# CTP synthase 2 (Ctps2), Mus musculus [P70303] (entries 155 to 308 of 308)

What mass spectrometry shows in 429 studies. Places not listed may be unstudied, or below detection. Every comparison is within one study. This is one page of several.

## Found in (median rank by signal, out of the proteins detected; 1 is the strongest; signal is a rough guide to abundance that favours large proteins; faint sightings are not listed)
• large intestine  #3100 of 7300 (1 study)
• head  #2800 of 5800 (1 study)
• retina  #2900 of 6100 (5 studies, 1900 to 3400)
• hippocampus  #3000 of 6500 (13 studies, middle half 2900 to 3600)
• jejunum  #3300 of 7600 (2 studies, 3200 to 3400)
• lung fibroblasts  #3200 of 7100 (1 study)
• sciatic nerve  #3000 of 6400 (5 studies, 1400 to 3500)
• Hoxb8 progenitor cells  #2600 of 4800 (1 study)
• Paneth cells (Mus musculus with Salmonella enterica)  #2600 of 4600 (1 study)
• iKras PDAC cells  #2800 of 5100 (1 study)
• embryonic stem cells  #2900 of 5700 (13 studies, middle half 2100 to 3000)
• RAW264.7 cells  #2800 of 5300 (3 studies, 1800 to 3700)
• immortalized macrophages  #2700 of 4900 (1 study)
• colon epithelial cells  #3000 of 5800 (4 studies, 1800 to 3100)
• sperm  #2600 of 4600 (2 studies, 2500 to 2800)
• brain  #3100 of 6300 (22 studies, middle half 2800 to 3700)
• distal colon  #3100 of 6000 (1 study)
• blood basophils  #2400 of 3700 (1 study)
• Paneth cells  #2700 of 4600 (1 study)
• alveolar type 2 cells  #2400 of 3700 (1 study)
• neural retina  #3200 of 6200 (2 studies, 2500 to 3800)
• inhibitory forebrain neurons  #2500 of 3800 (1 study)
• B16 cells  #3100 of 5600 (1 study)
• spinal cord  #3000 of 5400 (2 studies, 2300 to 3700)
• cerebellum  #3400 of 6600 (5 studies, 1900 to 4400)
• cortical neurons (Mus musculus with West Nile virus)  #2900 of 4800 (1 study)
• cardiomyocytes  #3100 of 5500 (1 study)
• cortical cultures  #2800 of 4200 (1 study)
• C2C12 myotubes  #3100 of 5400 (2 studies, 1800 to 4400)
• MIN6 cells  #3900 of 8300 (1 study)
• cortical cultures (Mus musculus with Human alphaherpesvirus 1)  #2800 of 4100 (1 study)
• mammary xenograft tumor (Homo sapiens with Mus musculus)  #3900 of 8100 (1 study)
• cortical neurons  #3200 of 5500 (5 studies, 2400 to 3700)
• muscle stem cells  #3300 of 5900 (2 studies, 3200 to 3400)
• striatum  #3700 of 7200 (4 studies, 2800 to 5300)
• CLU177 cells  #2800 of 4100 (1 study)
• hippocampal neurons  #3800 of 7300 (2 studies, 3200 to 4300)
• calvaria  #3000 of 4600 (1 study)
• proximal colon  #3400 of 5900 (1 study)
• liver  #3500 of 6200 (29 studies, middle half 2700 to 3700)
• mast cells  #3600 of 6600 (1 study)
• spermatogonia  #3900 of 7300 (1 study)
• lung tumor  #3000 of 4400 (1 study)
• intestine  #4100 of 8000 (1 study)
• kidney tubules  #3600 of 6100 (2 studies, 3500 to 3700)
• small intestine  #3800 of 6900 (1 study)
• BMA3.1A7 cells  #3400 of 5500 (1 study)
• Hepa 1-6 cells  #4100 of 7800 (1 study)
• cancer-associated fibroblasts  #3500 of 5500 (1 study)
• cortical GFP-negative cells  #3200 of 4700 (1 study)
• CGR8 cells  #3600 of 6000 (1 study)
• heart left ventricle  #3300 of 5000 (1 study)
• ileum  #3700 of 6100 (1 study)
• Th17 cells  #3700 of 6000 (1 study)
• cerebral cortex  #4000 of 7000 (4 studies, 3000 to 4800)
• cortex  #3500 of 5400 (2 studies, 2500 to 4600)
• aorta  #3300 of 4800 (1 study)
• mIMCD3 cells  #3600 of 5500 (1 study)
• primary myoblasts  #3700 of 6000 (1 study)
• pluripotent stem cells  #4100 of 7000 (1 study)
• pancreatic cancer cells  #4100 of 7100 (1 study)
• heart  #4000 of 6500 (3 studies, 3700 to 4100)
• spinal cord neural stem cells  #3700 of 5400 (1 study)
• forearm bone  #4100 of 6400 (1 study)
• diaphragm  #4100 of 6100 (1 study)
• femur  #4300 of 6200 (1 study)
• skeletal muscle  #5000 of 7500 (2 studies, 4500 to 5500)
• primary neurons  #5500 of 9200 (1 study)

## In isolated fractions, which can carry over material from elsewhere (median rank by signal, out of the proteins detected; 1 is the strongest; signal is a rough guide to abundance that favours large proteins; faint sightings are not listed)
• C2C12 cells, cytoplasm  #1100 of 6900 (1 study)
• bone marrow, cytoplasm  #1300 of 7300 (1 study)
• mesothelial cells, cytosol  #1000 of 4200 (1 study)
• pancreas, soluble fraction  #1000 of 4000 (1 study)
• bone marrow neutrophils, neutrophil extracellular traps  #1300 of 4600 (1 study)
• brain microvessels, microvascular fragments  #1800 of 9100 (1 study)
• gonadal white adipocytes, culture medium  #1700 of 6900 (1 study)
• bone marrow, membranes  #2300 of 8900 (1 study)

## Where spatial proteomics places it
• cytoplasm  liver

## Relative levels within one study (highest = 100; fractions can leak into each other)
• kidney 100, brain 94, liver 55
• spleen 100, thymus 75, lung 21, kidney 9
• 4-cell embryo 100, MII oocytes 95, late 2-cell embryo 91, 8-cell embryo 90, down to blastocyst 28
• kidney 100, brain 77, liver 55
• gonadal adipose tissue 100, subcutaneous white adipose tissue 70, lung 62, bone marrow 56, down to heart 19
• dorsal root ganglion 100, dorsal spinal cord 18, sciatic nerve 14, paw skin 7
• fractions of neural stem cells: cytosol 100, whole 50, nucleus 12
• fractions of 4T1 cells: large extracellular vesicles 100, 2800 g pellet 90, small extracellular vesicles 72, blebbisomes 48, down to motile vesicles 23

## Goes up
• trametinib plus nintedanib (3 days) vs untreated, in secreted proteins in concentrated culture supernatant of mouse 9091 pancreatic cancer cells: 3.1× (n=3)
• trametinib plus nintedanib (7 days) vs untreated, in secreted proteins in concentrated culture supernatant of mouse 9091 pancreatic cancer cells: 2.4× (n=3)
• rapamycin vs no rapamycin, both with anti-IgM + anti-CD40 + IL-4, in primary B cells from mouse lymph nodes, activated in culture: 1.5× (n=3)
• quizartinib (24 h) vs untreated, in mouse Ba/F3 cells expressing FLT3-ITD with the insertion in the juxtamembrane domain: 1.6× (n=4)
• PD184352 (2 uM) vs no inhibitor, both GP33-stimulated for 24 h, in CD8 T cells sorted from lymph nodes of P14 TCR-transgenic mice after in vitro peptide stimulation: 1.5× (n=3)
• mTOR inhibitor (48 h) vs untreated, in mouse E14 embryonic stem cells: 1.7× (n=3)
• epiblast-like cells (48 h differentiation) vs naive embryonic stem cells, both wild type, in epiblast-like cells differentiated for 48 h from mouse J1 embryonic stem cells vs naive mouse J1 embryonic stem cells cultured in 2i/LIF: 1.7× (n=3)
• 96 h vs 0 h, in mouse embryonic stem cell-derived gastruloids: 1.9× (n=3)
• 120 h vs 0 h, in mouse embryonic stem cell-derived gastruloids: 2× (n=3)
• heterozygous Chchd10 mutant knock-in vs wild type, in heart tissue of mice: 1.6× (n=4)
• day 4 neutrophils vs day 0 progenitors, control cells, in neutrophils differentiated from mouse Hoxb8 cells for 4 days vs mouse Hoxb8 cell-derived progenitors, before differentiation: 1.8× (n=3)
• CCl4 vs olive oil control, in liver of male C57BL/6 mice: 1.5× (n=3)
• hepatocyte-specific Atg7 knockout vs control, in cytoplasmic fraction of livers from 3-month-old C57BL/6 mice: 12×
• hepatocyte Atg7 knockout with p62 S351A vs control, in cytoplasmic fraction of livers from 3-month-old C57BL/6 mice: 6.8×
• hepatocyte Atg7 knockout with p62 T352A vs control, in cytoplasmic fraction of livers from 3-month-old C57BL/6 mice: 3.2×
• high-fat diet vs normal chow diet, in liver of mice: 1.6× (n=8)
• Ndufs4 knockout vs non-targeting control, in allograft tumors of mouse melanoma cells grown in C57BL/6 mice: 1.5× (n=4)
• postnatal day 5 vs day 2, in oocytes isolated from mouse ovaries: 1.5× (n=6)
• postnatal day 10 vs day 5, in oocytes isolated from mouse ovaries: 2.6× (n=6)
• postnatal day 15 vs day 10, in oocytes isolated from mouse ovaries: 2.2× (n=6)
• Pkp2 conditional knockout vs control, in right ventricle of mice: 2.2× (n=5)
• 4 weeks vs 1 week of age, in spleen of C57BL/6J mice: 2.1× (n=10)
• Mov10l1 conditional knockout vs littermate control, in testes of adult mice: 4.6× (n=5)

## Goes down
• LPS + IL-4 stimulation vs naive, in primary B cells from mouse lymph nodes, activated in culture: 2× (n=3)
• activated vs naive, in primary B cells from mouse lymph nodes: 2.4× (n=3)
• LPS and IL-4 (24 h) vs naive, in CD19+ B cells sorted from lymph nodes of adult C57BL/6 mice: 1.9× (n=3)
• anti-CD40 + IL-4 (40 h) vs naive, in B cells purified from lymph nodes of adult C57BL/6 mice: 2.9× (n=3)
• anti-IgM (40 h) vs naive, in B cells purified from lymph nodes of adult C57BL/6 mice: 2× (n=3)
• anti-IgM + anti-CD40 (40 h) vs naive, in B cells purified from lymph nodes of adult C57BL/6 mice: 2.5× (n=3)
• anti-IgM + anti-CD40 + IL-4 (40 h) vs naive, in B cells purified from lymph nodes of adult C57BL/6 mice: 3× (n=3)
• anti-IgM + IL-4 (40 h) vs naive, in B cells purified from lymph nodes of adult C57BL/6 mice: 3× (n=3)
• blastocyst vs full-grown oocyte, in blastocysts from C57BL/6J female x PWK/PhJ male mice, cultured in vitro from 8-cell embryos vs full-grown oocytes of C57BL/6J female mice: 49× (n=2)
• Acly shRNA knockdown vs control, in mouse C3H10T1/2 cells: 1.7× (n=3)
• CD3/CD28 activation for 24 h vs non-stimulated, empty vector, in primary CD4+ T cells from mice transduced with an empty vector: 1.7× (n=4)
• CD3/CD28 activation for 48 h vs non-stimulated, empty vector, in primary CD4+ T cells from mice transduced with an empty vector: 2.5× (n=4)
• CD3/CD28 stimulation for 48 h vs not stimulated, Foxk1 knockout, in CD8+ T cells from wild-type mice: 2.6× (n=4)
• wild-type C. rodentium-attached cells (6 dpi) vs uninfected, in EpCAM+ colonic epithelial cells sorted from distal colon of C57BL/6 mice: 1.7× (n=3)
• CRM12 C. rodentium-attached cells (6 dpi) vs uninfected, in EpCAM+ colonic epithelial cells sorted from distal colon of C57BL/6 mice: 1.5× (n=3)
• Clpp knockout vs control, both with non-targeting siRNA, in immortalized mouse embryonic fibroblasts: 1.6× (n=3)
• Clpp knockout plus Lonp1 knockdown vs control, in immortalized mouse embryonic fibroblasts: 1.7× (n=3)
• XO vs XX wild type, in female 1.8 XX mouse embryonic stem cells: 1.8× (n=6)
• wild-type Citrobacter rodentium infection vs uninfected, in intestinal epithelial cells isolated from the colon of mice: 1.4× (n=2)
• NPLC0393 vs no NPLC0393, both with CCl4, in liver of male C57BL/6 mice: 1.3× (n=3)
• 4 weeks vs 1 week of age, in liver of C57BL/6J mice: 3.2× (n=10)
• p62 T352A knock-in vs p62 wild type, both with hepatocyte Atg7 knockout, in cytoplasmic fraction of livers from 3-month-old C57BL/6 mice: 3.7×
• 4F mini-oocytes (day 21) vs in vivo fully grown oocytes, in oocyte-like cells (mini-oocytes) induced in culture from mouse embryonic stem cells vs fully grown oocytes collected from ovaries of mice: 1.6× (n=3)
• 24 h activation with anti-CD3/CD28 vs resting, young mice, in naive CD4+ T cells purified from spleens of mice: 1.8× (n=3)
• valinomycin with oleic acid vs valinomycin alone, in mouse NIH-3T3 fibroblasts: quantified only in Valinomycin (n=3)
• IFN-γ and LPS (24 h) vs untreated, in mouse RAW264.7 macrophage cell line: 2.4× (n=3, technical repeats)
• activated (CD11a-positive) vs control (CD11a-negative) CD4+ T cells, in wild-type mice, in flow-sorted splenic CD4+ T cells from Plasmodium chabaudi-infected mice at day 6 of infection: 1.9× (n=3)
• activated (CD11a-positive) vs control (CD11a-negative) CD4+ T cells, in P2rx7 knockout mice, in flow-sorted splenic CD4+ T cells from Plasmodium chabaudi-infected mice at day 6 of infection: 2.2× (n=3)

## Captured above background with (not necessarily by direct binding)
• R3 peptide pull-down vs A3 control peptide pull-down, in pull-downs with biotinylated peptides from sciatic nerve axoplasm of mice: quantified only in R3 peptide (n=3)

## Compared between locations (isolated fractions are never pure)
• MoVes vs small EVs, in extracellular vesicles from mouse 4T1 breast cancer cells: 2.6× lower (n=3)
• MoVes vs large EVs, in extracellular vesicles from mouse 4T1 breast cancer cells: 4.6× lower (n=3)
• cerebellum vs frontal cortex, in Mus musculus: 1.5× higher (n=8)
• distal vs proximal colon epithelium, in Mus musculus: 1.5× higher (n=4)
• dorsal spinal cord vs dorsal root ganglia, in Mus musculus: 5.5× lower (n=6)
• kidney vs liver, ZT10, in Mus musculus nuclear extract: 2.1× higher (n=3)
• liver vs brain, in Mus musculus: 1.7× lower (n=2)
• liver vs brain, in Mus musculus: 1.4× lower (n=2)
• nucleus vs whole cell input, in mouse neural stem cells: 4× lower (n=4)
• nucleus vs cytosol, in mouse neural stem cells: 8.3× lower (n=4)
• pDC vs cDC1, in Mus musculus: 2× higher (n=4)
• TIS vs parental cell lysate, in Mus musculus T-cell blasts: quantified only in CD4 T cells (n=3)
• exosomes vs parental cell lysate, in Mus musculus T-cell blasts: 7.5× lower (n=3)
• TIS vs parental cell lysate, in Mus musculus T-cell blasts: 8.6× lower (n=3)
• thymus vs spleen, in Mus musculus: 1.5× lower (n=3)

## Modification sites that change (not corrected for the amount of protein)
• S571 phosphorylation (P70303): chronic insulin vs untreated, both insulin-stimulated, in mouse 3T3-L1 adipocytes differentiated in culture: 7.2× lower (n=4)
• S571 phosphorylation (P70303): dexamethasone vs untreated, both insulin-stimulated, in mouse 3T3-L1 adipocytes differentiated in culture: 4.6× lower (n=4)